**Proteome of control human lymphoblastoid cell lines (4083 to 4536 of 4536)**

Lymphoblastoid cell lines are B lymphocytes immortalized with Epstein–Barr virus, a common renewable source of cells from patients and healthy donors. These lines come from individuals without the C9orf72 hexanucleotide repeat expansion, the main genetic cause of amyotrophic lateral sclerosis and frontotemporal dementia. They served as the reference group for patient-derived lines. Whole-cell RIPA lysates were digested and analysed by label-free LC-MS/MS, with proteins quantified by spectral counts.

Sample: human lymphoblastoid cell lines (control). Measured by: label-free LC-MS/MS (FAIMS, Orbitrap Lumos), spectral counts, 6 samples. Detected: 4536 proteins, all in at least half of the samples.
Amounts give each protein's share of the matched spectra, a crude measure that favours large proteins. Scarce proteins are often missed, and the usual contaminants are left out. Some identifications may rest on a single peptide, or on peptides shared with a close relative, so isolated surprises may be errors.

| rank | gene name | abundance (ppm) | found in |
| --- | --- | --- | --- |
| 4083 | DOK2 | 33 | 5/6 |
| 4084 | GNPAT | 33 | 4/6 |
| 4085 | URB1 | 33 | 4/6 |
| 4086 | LRRC8D | 33 | 3/6 |
| 4087 | ECI2 | 33 | 4/6 |
| 4088 | MON2 | 33 | 4/6 |
| 4089 | PDPR | 33 | 4/6 |
| 4090 | FOXK1 | 33 | 4/6 |
| 4091 | ZMYM4 | 33 | 4/6 |
| 4092 | HEBP2 | 33 | 4/6 |
| 4093 | RIOX1 | 33 | 4/6 |
| 4094 | MGAT1 | 33 | 4/6 |
| 4095 | TBPL1 | 33 | 4/6 |
| 4096 | MRPL40 | 33 | 4/6 |
| 4097 | GMPR | 33 | 4/6 |
| 4098 | DDX55 | 33 | 4/6 |
| 4099 | C2CD5 | 33 | 4/6 |
| 4100 | RAB13 | 33 | 3/6 |
| 4101 | KIF3A | 32 | 3/6 |
| 4102 | DYRK1A | 25 | 3/6 |
| 4103 | ITPR1 | 25 | 3/6 |
| 4104 | POU2AF1 | 25 | 4/6 |
| 4105 | TLK2 | 25 | 4/6 |
| 4106 | PTPN12 | 25 | 4/6 |
| 4107 | QRSL1 | 25 | 4/6 |
| 4108 | RBM22 | 25 | 4/6 |
| 4109 | DMAC2L | 25 | 4/6 |
| 4110 | RAB30 | 25 | 4/6 |
| 4111 | VPS37B | 25 | 3/6 |
| 4112 | HELZ2 | 25 | 3/6 |
| 4113 | INTS10 | 25 | 4/6 |
| 4114 | DZIP1 | 25 | 4/6 |
| 4115 | STK11IP | 25 | 4/6 |
| 4116 | HMGCR | 25 | 4/6 |
| 4117 | MYO1D | 25 | 4/6 |
| 4118 | AGAP3 | 25 | 4/6 |
| 4119 | VPS35L | 25 | 4/6 |
| 4120 | ISCA2 | 25 | 4/6 |
| 4121 | RIOK2 | 25 | 3/6 |
| 4122 | HMCES | 25 | 3/6 |
| 4123 | NAPSA | 25 | 4/6 |
| 4124 | TRMT61A | 25 | 4/6 |
| 4125 | DTL | 25 | 4/6 |
| 4126 | TFB1M | 25 | 4/6 |
| 4127 | DGKZ | 25 | 4/6 |
| 4128 | STK17A | 25 | 4/6 |
| 4129 | IVNS1ABP | 25 | 4/6 |
| 4130 | MYL3 | 25 | 4/6 |
| 4131 | COMMD9 | 25 | 4/6 |
| 4132 | MTIF2 | 25 | 4/6 |
| 4133 | ISYNA1 | 25 | 3/6 |
| 4134 | KNOP1 | 25 | 3/6 |
| 4135 | MNAT1 | 25 | 4/6 |
| 4136 | PEX19 | 25 | 4/6 |
| 4137 | PRC1 | 25 | 4/6 |
| 4138 | SLC35B2 | 25 | 4/6 |
| 4139 | MSL3 | 25 | 4/6 |
| 4140 | CNOT7 | 25 | 4/6 |
| 4141 | SLC22A10 | 25 | 4/6 |
| 4142 | SHROOM2 | 25 | 4/6 |
| 4143 | GCFC2 | 25 | 4/6 |
| 4144 | PXMP2 | 25 | 4/6 |
| 4145 | ZNF579 | 25 | 4/6 |
| 4146 | LDB1 | 25 | 4/6 |
| 4147 | NCEH1 | 25 | 4/6 |
| 4148 | OFD1 | 25 | 4/6 |
| 4149 | VARS2 | 25 | 4/6 |
| 4150 | GLRX5 | 25 | 4/6 |
| 4151 | ABCA4 | 25 | 4/6 |
| 4152 | H3C1 | 25 | 4/6 |
| 4153 | DDA1 | 25 | 4/6 |
| 4154 | SLC7A6 | 25 | 4/6 |
| 4155 | LMBRD1 | 25 | 4/6 |
| 4156 | PFKFB3 | 25 | 4/6 |
| 4157 | FASTKD2 | 25 | 4/6 |
| 4158 | SLBP | 25 | 4/6 |
| 4159 | HMMR | 25 | 3/6 |
| 4160 | RXRA | 25 | 4/6 |
| 4161 | CDCA2 | 25 | 4/6 |
| 4162 | OARD1 | 25 | 4/6 |
| 4163 | AGO1 | 25 | 4/6 |
| 4164 | TOMM5 | 25 | 4/6 |
| 4165 | GCHFR | 25 | 4/6 |
| 4166 | TRAPPC1 | 25 | 4/6 |
| 4167 | AKAP11 | 25 | 3/6 |
| 4168 | TFB2M | 25 | 3/6 |
| 4169 | Q6ZSR9 | 25 | 4/6 |
| 4170 | HDHD2 | 25 | 4/6 |
| 4171 | ITPR3 | 25 | 4/6 |
| 4172 | SLC4A2 | 25 | 4/6 |
| 4173 | NUDT19 | 25 | 4/6 |
| 4174 | TNFSF11 | 25 | 3/6 |
| 4175 | TNRC6A | 25 | 4/6 |
| 4176 | URI1 | 25 | 4/6 |
| 4177 | MPDU1 | 25 | 4/6 |
| 4178 | TANC1 | 25 | 4/6 |
| 4179 | PLD3 | 25 | 4/6 |
| 4180 | DNAH6 | 25 | 4/6 |
| 4181 | TNFAIP8L2 | 25 | 4/6 |
| 4182 | TLE5 | 25 | 4/6 |
| 4183 | SMG7 | 25 | 4/6 |
| 4184 | TMED1 | 25 | 4/6 |
| 4185 | TBC1D17 | 25 | 4/6 |
| 4186 | SCAND1 | 25 | 4/6 |
| 4187 | NRDE2 | 25 | 4/6 |
| 4188 | CHMP3 | 25 | 4/6 |
| 4189 | GCC2 | 25 | 4/6 |
| 4190 | ZC3H12D | 25 | 4/6 |
| 4191 | CD200 | 25 | 4/6 |
| 4192 | UBE2S | 25 | 4/6 |
| 4193 | DERL1 | 25 | 4/6 |
| 4194 | PLA2G4A | 25 | 3/6 |
| 4195 | C8orf33 | 25 | 4/6 |
| 4196 | KDM5C | 25 | 4/6 |
| 4197 | C20orf27 | 25 | 4/6 |
| 4198 | MBD1 | 25 | 4/6 |
| 4199 | TRMT5 | 25 | 4/6 |
| 4200 | PARD3 | 25 | 4/6 |
| 4201 | GRAP | 25 | 4/6 |
| 4202 | NSRP1 | 25 | 3/6 |
| 4203 | KBTBD8 | 25 | 3/6 |
| 4204 | GIMAP6 | 25 | 3/6 |
| 4205 | UBE2A | 25 | 3/6 |
| 4206 | MBLAC2 | 25 | 3/6 |
| 4207 | ANKRD35 | 25 | 4/6 |
| 4208 | EMC10 | 25 | 4/6 |
| 4209 | DIS3L2 | 25 | 4/6 |
| 4210 | RICTOR | 25 | 4/6 |
| 4211 | JMJD6 | 25 | 4/6 |
| 4212 | DNAJB2 | 25 | 4/6 |
| 4213 | SP1 | 25 | 4/6 |
| 4214 | SELPLG | 25 | 4/6 |
| 4215 | CRCP | 25 | 4/6 |
| 4216 | PXDNL | 25 | 4/6 |
| 4217 | USP25 | 25 | 4/6 |
| 4218 | SELENOS | 25 | 4/6 |
| 4219 | CDCA3 | 25 | 4/6 |
| 4220 | SIM1 | 25 | 4/6 |
| 4221 | SURF1 | 25 | 4/6 |
| 4222 | ECSIT | 25 | 4/6 |
| 4223 | DMAC1 | 25 | 4/6 |
| 4224 | EMB | 25 | 4/6 |
| 4225 | TUBGCP3 | 25 | 4/6 |
| 4226 | NVL | 25 | 4/6 |
| 4227 | MBP | 25 | 4/6 |
| 4228 | ICAM2 | 25 | 4/6 |
| 4229 | RIMS2 | 25 | 4/6 |
| 4230 | TSPAN31 | 25 | 4/6 |
| 4231 | POGLUT3 | 25 | 4/6 |
| 4232 | PTPRA | 25 | 4/6 |
| 4233 | ITGB5 | 25 | 4/6 |
| 4234 | JAGN1 | 25 | 4/6 |
| 4235 | H3-3A | 25 | 4/6 |
| 4236 | TBC1D10B | 25 | 4/6 |
| 4237 | WBP4 | 25 | 4/6 |
| 4238 | FNTB | 25 | 4/6 |
| 4239 | ARHGAP35 | 25 | 4/6 |
| 4240 | HAAO | 25 | 4/6 |
| 4241 | PRCC | 25 | 4/6 |
| 4242 | DTNBP1 | 25 | 4/6 |
| 4243 | BLOC1S1 | 25 | 4/6 |
| 4244 | PLCH1 | 25 | 4/6 |
| 4245 | C5orf22 | 25 | 4/6 |
| 4246 | SLC27A4 | 25 | 4/6 |
| 4247 | PEX13 | 25 | 4/6 |
| 4248 | RAP2A | 25 | 4/6 |
| 4249 | ALKBH5 | 25 | 4/6 |
| 4250 | TRAPPC12 | 25 | 4/6 |
| 4251 | NEMP1 | 25 | 4/6 |
| 4252 | CMC4 | 25 | 4/6 |
| 4253 | KCTD10 | 25 | 4/6 |
| 4254 | GPALPP1 | 25 | 4/6 |
| 4255 | CCNDBP1 | 25 | 4/6 |
| 4256 | SMG1 | 25 | 4/6 |
| 4257 | TIPIN | 25 | 4/6 |
| 4258 | NEPRO | 25 | 4/6 |
| 4259 | KIF27 | 25 | 4/6 |
| 4260 | ACBD5 | 25 | 4/6 |
| 4261 | ABHD11 | 25 | 4/6 |
| 4262 | CHMP1B | 25 | 4/6 |
| 4263 | TMEM230 | 25 | 4/6 |
| 4264 | TMEM160 | 25 | 4/6 |
| 4265 | SNX31 | 25 | 4/6 |
| 4266 | TOMM6 | 25 | 4/6 |
| 4267 | RCN2 | 25 | 4/6 |
| 4268 | PPFIBP2 | 25 | 4/6 |
| 4269 | PPP1R12C | 25 | 4/6 |
| 4270 | LYRM7 | 25 | 4/6 |
| 4271 | DYNLL2 | 25 | 4/6 |
| 4272 | ORMDL1/ORMDL2/ORMDL3 | 25 | 4/6 |
| 4273 | RCOR1/RCOR3 | 25 | 4/6 |
| 4274 | SLC43A2 | 25 | 4/6 |
| 4275 | SPR | 25 | 4/6 |
| 4276 | BPHL | 25 | 4/6 |
| 4277 | AGFG2 | 25 | 4/6 |
| 4278 | MFN1 | 25 | 3/6 |
| 4279 | CHD1 | 25 | 3/6 |
| 4280 | CYP7B1 | 25 | 3/6 |
| 4281 | TRIM72 | 25 | 3/6 |
| 4282 | TRIB1 | 25 | 3/6 |
| 4283 | XPO6 | 25 | 3/6 |
| 4284 | BORCS8 | 25 | 4/6 |
| 4285 | DDHD1 | 25 | 4/6 |
| 4286 | TOX3/TOX4/TOX | 25 | 4/6 |
| 4287 | FOXG1 | 25 | 4/6 |
| 4288 | BRD9 | 25 | 4/6 |
| 4289 | GGACT | 25 | 4/6 |
| 4290 | POP4 | 25 | 4/6 |
| 4291 | RNF25 | 25 | 4/6 |
| 4292 | GSKIP | 25 | 4/6 |
| 4293 | COX18 | 25 | 4/6 |
| 4294 | ARHGAP31 | 25 | 4/6 |
| 4295 | ARF3 | 25 | 4/6 |
| 4296 | BRD8 | 25 | 4/6 |
| 4297 | SLC25A31 | 25 | 4/6 |
| 4298 | MCUR1 | 25 | 4/6 |
| 4299 | ARID4B | 25 | 4/6 |
| 4300 | C10orf67 | 25 | 4/6 |
| 4301 | ATP6V0C | 25 | 4/6 |
| 4302 | NCDN | 25 | 4/6 |
| 4303 | ZNHIT6 | 25 | 3/6 |
| 4304 | CHD8 | 25 | 3/6 |
| 4305 | HTRA2 | 25 | 3/6 |
| 4306 | TANK | 24 | 3/6 |
| 4307 | ETS1 | 24 | 3/6 |
| 4308 | TMSB10 | 24 | 3/6 |
| 4309 | MSRA | 24 | 3/6 |
| 4310 | NKTR | 24 | 3/6 |
| 4311 | RANBP10 | 17 | 3/6 |
| 4312 | TRAPPC8 | 17 | 3/6 |
| 4313 | MRPS24 | 17 | 3/6 |
| 4314 | FTL | 17 | 3/6 |
| 4315 | FSD1L | 17 | 3/6 |
| 4316 | MAP2K7 | 17 | 3/6 |
| 4317 | RARS2 | 17 | 3/6 |
| 4318 | LENG1 | 17 | 3/6 |
| 4319 | FAM193B | 17 | 3/6 |
| 4320 | WDFY3 | 17 | 3/6 |
| 4321 | NEK4 | 17 | 3/6 |
| 4322 | HASPIN | 17 | 3/6 |
| 4323 | NEDD1 | 17 | 3/6 |
| 4324 | PCDH11X/PCDH11Y | 17 | 3/6 |
| 4325 | ZNF148 | 17 | 3/6 |
| 4326 | CHD1L | 17 | 3/6 |
| 4327 | TAF12 | 17 | 3/6 |
| 4328 | EPM2AIP1 | 17 | 3/6 |
| 4329 | MAP1B | 17 | 3/6 |
| 4330 | MRTFB | 17 | 3/6 |
| 4331 | ZNF428 | 17 | 3/6 |
| 4332 | SLC30A3 | 17 | 3/6 |
| 4333 | TBXAS1 | 17 | 3/6 |
| 4334 | MGME1 | 17 | 3/6 |
| 4335 | YEATS4 | 17 | 3/6 |
| 4336 | FAM234A | 17 | 3/6 |
| 4337 | ODR4 | 17 | 3/6 |
| 4338 | CLEC16A | 17 | 3/6 |
| 4339 | MDC1 | 17 | 3/6 |
| 4340 | PDRG1 | 17 | 3/6 |
| 4341 | RPP30 | 17 | 3/6 |
| 4342 | RFT1 | 17 | 3/6 |
| 4343 | RP2 | 17 | 3/6 |
| 4344 | MAZ | 17 | 3/6 |
| 4345 | SLC30A1 | 17 | 3/6 |
| 4346 | SLC25A22/SLC25A18 | 17 | 3/6 |
| 4347 | GRK6 | 17 | 3/6 |
| 4348 | NSMCE1 | 17 | 3/6 |
| 4349 | SHKBP1 | 17 | 3/6 |
| 4350 | ORC3 | 17 | 3/6 |
| 4351 | PDLIM7 | 17 | 3/6 |
| 4352 | PDZD8 | 17 | 3/6 |
| 4353 | MRPS26 | 17 | 3/6 |
| 4354 | CADM1 | 17 | 3/6 |
| 4355 | PARG | 17 | 3/6 |
| 4356 | MORN1 | 17 | 3/6 |
| 4357 | SLC7A2 | 17 | 3/6 |
| 4358 | CAPN8 | 17 | 3/6 |
| 4359 | RAI14 | 17 | 3/6 |
| 4360 | SLC19A1 | 17 | 3/6 |
| 4361 | SETX | 17 | 3/6 |
| 4362 | TENT4B | 17 | 3/6 |
| 4363 | LILRB1 | 17 | 3/6 |
| 4364 | GIMAP1 | 17 | 3/6 |
| 4365 | IFITM1/IFITM2 | 17 | 3/6 |
| 4366 | ALG9 | 17 | 3/6 |
| 4367 | MLF2 | 17 | 3/6 |
| 4368 | LYST | 17 | 3/6 |
| 4369 | AEBP2 | 17 | 3/6 |
| 4370 | BET1 | 17 | 3/6 |
| 4371 | GSE1 | 17 | 3/6 |
| 4372 | MPHOSPH8 | 17 | 3/6 |
| 4373 | PLXNB2 | 17 | 3/6 |
| 4374 | RYBP | 17 | 3/6 |
| 4375 | SLC25A17 | 17 | 3/6 |
| 4376 | PJA2 | 17 | 3/6 |
| 4377 | CKS1B | 17 | 3/6 |
| 4378 | SMIM12 | 17 | 3/6 |
| 4379 | CDK5RAP2 | 17 | 3/6 |
| 4380 | COX19 | 17 | 3/6 |
| 4381 | PTPN18 | 17 | 3/6 |
| 4382 | NSD3 | 17 | 3/6 |
| 4383 | ACOT6 | 17 | 3/6 |
| 4384 | PIDD1 | 17 | 3/6 |
| 4385 | IL18R1 | 17 | 3/6 |
| 4386 | TNFAIP2 | 17 | 3/6 |
| 4387 | POLR1F | 17 | 3/6 |
| 4388 | TRAPPC9 | 17 | 3/6 |
| 4389 | URB2 | 17 | 3/6 |
| 4390 | CARD11 | 17 | 3/6 |
| 4391 | TOP2A | 17 | 3/6 |
| 4392 | WDR74 | 17 | 3/6 |
| 4393 | TARBP2 | 17 | 3/6 |
| 4394 | SLC38A1 | 17 | 3/6 |
| 4395 | NUDT16L1 | 17 | 3/6 |
| 4396 | MED23 | 17 | 3/6 |
| 4397 | ZMIZ1/ZMIZ2 | 16 | 3/6 |
| 4398 | FAM186A | 16 | 3/6 |
| 4399 | AKAP1 | 16 | 3/6 |
| 4400 | ZAP70 | 16 | 3/6 |
| 4401 | KIF15 | 16 | 3/6 |
| 4402 | SLC35E1 | 16 | 3/6 |
| 4403 | SLC43A3 | 16 | 3/6 |
| 4404 | SENP1 | 16 | 3/6 |
| 4405 | EEF1AKMT1 | 16 | 3/6 |
| 4406 | FARS2 | 16 | 3/6 |
| 4407 | JUND | 16 | 3/6 |
| 4408 | TBC1D22B | 16 | 3/6 |
| 4409 | PAK1IP1 | 16 | 3/6 |
| 4410 | KIF23 | 16 | 3/6 |
| 4411 | GSTM2 | 16 | 3/6 |
| 4412 | HACL1 | 16 | 3/6 |
| 4413 | USP22 | 16 | 3/6 |
| 4414 | C1orf122 | 16 | 3/6 |
| 4415 | ORC6 | 16 | 3/6 |
| 4416 | RRS1 | 16 | 3/6 |
| 4417 | H2AC21 | 16 | 3/6 |
| 4418 | PMS2 | 16 | 3/6 |
| 4419 | NUF2 | 16 | 3/6 |
| 4420 | TMEM200C | 16 | 3/6 |
| 4421 | NAF1 | 16 | 3/6 |
| 4422 | ADI1 | 16 | 3/6 |
| 4423 | PXK | 16 | 3/6 |
| 4424 | SPAG1 | 16 | 3/6 |
| 4425 | SPG11 | 16 | 3/6 |
| 4426 | C15orf40 | 16 | 3/6 |
| 4427 | GLUL | 16 | 3/6 |
| 4428 | BLK | 16 | 3/6 |
| 4429 | CRIPT | 16 | 3/6 |
| 4430 | PPDPF | 16 | 3/6 |
| 4431 | OCC1 | 16 | 3/6 |
| 4432 | SDR39U1 | 16 | 3/6 |
| 4433 | ABCC1 | 16 | 3/6 |
| 4434 | PSEN1/PSEN2 | 16 | 3/6 |
| 4435 | MTG1 | 16 | 3/6 |
| 4436 | TRNAU1AP | 16 | 3/6 |
| 4437 | SCAF8 | 16 | 3/6 |
| 4438 | MAP3K2 | 16 | 3/6 |
| 4439 | SNX9 | 16 | 3/6 |
| 4440 | MOB2 | 16 | 3/6 |
| 4441 | WDR3 | 16 | 3/6 |
| 4442 | TMED3 | 16 | 3/6 |
| 4443 | UNG | 16 | 3/6 |
| 4444 | ATG4C | 16 | 3/6 |
| 4445 | SYVN1 | 16 | 3/6 |
| 4446 | EPG5 | 16 | 3/6 |
| 4447 | XAF1 | 16 | 3/6 |
| 4448 | RSBN1L | 16 | 3/6 |
| 4449 | MED16 | 16 | 3/6 |
| 4450 | IL3RA | 16 | 3/6 |
| 4451 | RNF126 | 16 | 3/6 |
| 4452 | EPHA7/EPHB2 | 16 | 3/6 |
| 4453 | NAXD | 16 | 3/6 |
| 4454 | H2AC1/H2AC21/H2AX | 16 | 3/6 |
| 4455 | KDM4B | 16 | 3/6 |
| 4456 | RABL3 | 16 | 3/6 |
| 4457 | CD180 | 16 | 3/6 |
| 4458 | CD53 | 16 | 3/6 |
| 4459 | DOCK1 | 16 | 3/6 |
| 4460 | MED6 | 16 | 3/6 |
| 4461 | ZNF438 | 16 | 3/6 |
| 4462 | EHMT2 | 16 | 3/6 |
| 4463 | CDKN2C | 16 | 3/6 |
| 4464 | TTC38 | 16 | 3/6 |
| 4465 | ADA2 | 16 | 3/6 |
| 4466 | DERPC | 16 | 3/6 |
| 4467 | LMCD1 | 16 | 3/6 |
| 4468 | VPS13D | 16 | 3/6 |
| 4469 | TMEM115 | 16 | 3/6 |
| 4470 | THADA | 16 | 3/6 |
| 4471 | SNRNP27 | 16 | 3/6 |
| 4472 | SLC38A2 | 16 | 3/6 |
| 4473 | RMND5A | 16 | 3/6 |
| 4474 | METTL7A | 16 | 3/6 |
| 4475 | NSMCE2 | 16 | 3/6 |
| 4476 | MAN1A1 | 16 | 3/6 |
| 4477 | ALG10/ALG10B | 16 | 3/6 |
| 4478 | EAF1 | 16 | 3/6 |
| 4479 | NEDD9 | 16 | 3/6 |
| 4480 | CCZ1 | 16 | 3/6 |
| 4481 | ACTR8 | 16 | 3/6 |
| 4482 | PARS2 | 16 | 3/6 |
| 4483 | DNAJC19 | 16 | 3/6 |
| 4484 | ATE1 | 16 | 3/6 |
| 4485 | HLA-DQA2 | 16 | 3/6 |
| 4486 | BEND3 | 16 | 3/6 |
| 4487 | TMEM199 | 16 | 3/6 |
| 4488 | UBE2D1 | 16 | 3/6 |
| 4489 | SLC2A6 | 16 | 3/6 |
| 4490 | SLC9A5 | 16 | 3/6 |
| 4491 | THAP11 | 16 | 3/6 |
| 4492 | USP3 | 16 | 3/6 |
| 4493 | RAB31 | 16 | 3/6 |
| 4494 | ARFGEF2 | 16 | 3/6 |
| 4495 | GOLGA5 | 16 | 3/6 |
| 4496 | CAAP1 | 16 | 3/6 |
| 4497 | CCDC137 | 16 | 3/6 |
| 4498 | SCAF1 | 16 | 3/6 |
| 4499 | C1QTNF9/C1QTNF9B | 16 | 3/6 |
| 4500 | PGGT1B | 16 | 3/6 |
| 4501 | RASA1 | 16 | 3/6 |
| 4502 | GSK3A | 16 | 3/6 |
| 4503 | RMDN3 | 16 | 3/6 |
| 4504 | RNF185 | 16 | 3/6 |
| 4505 | GFER | 16 | 3/6 |
| 4506 | RPF2 | 16 | 3/6 |
| 4507 | QSOX2 | 16 | 3/6 |
| 4508 | ARMC10 | 16 | 3/6 |
| 4509 | SELENOT | 16 | 3/6 |
| 4510 | SEPSECS | 16 | 3/6 |
| 4511 | TOGARAM2 | 16 | 3/6 |
| 4512 | TMED4 | 16 | 3/6 |
| 4513 | TRPM3 | 16 | 3/6 |
| 4514 | PIGU | 16 | 3/6 |
| 4515 | PYURF | 16 | 3/6 |
| 4516 | BCL2L1 | 16 | 3/6 |
| 4517 | FLVCR1 | 16 | 3/6 |
| 4518 | RPS19BP1 | 16 | 3/6 |
| 4519 | AP4M1 | 16 | 3/6 |
| 4520 | ACAD8 | 16 | 3/6 |
| 4521 | BCR | 16 | 3/6 |
| 4522 | MYH11 | 16 | 3/6 |
| 4523 | UBAP1 | 16 | 3/6 |
| 4524 | DYNC2I1 | 16 | 3/6 |
| 4525 | TM7SF2 | 16 | 3/6 |
| 4526 | HDHD3 | 16 | 3/6 |
| 4527 | SLC35F2 | 16 | 3/6 |
| 4528 | KCNN4 | 16 | 3/6 |
| 4529 | KLHDC3 | 16 | 3/6 |
| 4530 | TPRG1L | 16 | 3/6 |
| 4531 | LCMT1 | 16 | 3/6 |
| 4532 | MSANTD3 | 16 | 3/6 |
| 4533 | NAA20 | 16 | 3/6 |
| 4534 | TAF6L | 16 | 3/6 |
| 4535 | NADK | 16 | 3/6 |
| 4536 | ATP6V0A1 | 16 | 3/6 |